pam1, Probable proteasome subunit beta type-6 in Schizosaccharomyces pombe [Q9UQY2]

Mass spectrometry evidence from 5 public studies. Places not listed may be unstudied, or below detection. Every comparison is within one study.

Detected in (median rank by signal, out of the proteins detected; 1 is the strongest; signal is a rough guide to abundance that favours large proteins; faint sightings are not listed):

  cultured cells	rank 600 of 1800 (4 studies, 430 to 780)

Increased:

  Schizosaccharomyces pombe whole-cell lysates; phosphate-free medium for 8 h vs before starvation: 1.3×
  Schizosaccharomyces pombe whole-cell lysates; phosphate-free medium for 12 h vs before starvation: 1.3×
  Schizosaccharomyces pombe whole-cell lysates; phosphate-free medium for 24 h vs before starvation: 1.4×